PSG2 (Pregnancy-specific beta-1-glycoprotein 2) in Homo sapiens

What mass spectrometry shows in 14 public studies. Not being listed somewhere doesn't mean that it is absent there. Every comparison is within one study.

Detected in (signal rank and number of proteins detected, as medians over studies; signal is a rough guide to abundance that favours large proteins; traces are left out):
- placenta; rank 340 of 1600 (3 studies, 290 to 1000)
- amniotic fluid; rank 360 of 1700 (2 studies, 180 to 540)
- blood serum; rank 260 of 410 (2 studies, 210 to 310)
- chorionic villi; rank 440 of 770 (1 study)
- placental villi (Homo sapiens with Zika virus); rank 1200 of 3200 (1 study)
- placental villi; rank 1300 of 3200 (1 study)
- MO3.13 cells; rank 1100 of 2000 (1 study)
- placenta barrier model; rank 3500 of 7000 (1 study)

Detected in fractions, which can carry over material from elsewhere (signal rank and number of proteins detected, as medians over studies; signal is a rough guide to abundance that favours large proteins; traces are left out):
- amniotic fluid, depleted of abundant proteins (Homo sapiens with Human cytomegalovirus); rank 270 of 960 (1 study)

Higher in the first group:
- about 31-33 weeks vs about 20 weeks of gestation — albumin-depleted amniotic fluid from pregnant women — 2.2× (n=7)
- third trimester vs first trimester, unassisted conception — blood plasma of women with a live birth after infertility — 6× (n=4)
- late-stage vs early-stage model — bioprinted 3D vascularized placenta barrier tissue models made from primary human trophoblasts and stroma cells — 3.2× (n=3)

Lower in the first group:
- delivery vs third trimester of pregnancy — serum from mothers in a mother-infant cohort — 5.7× (n=22)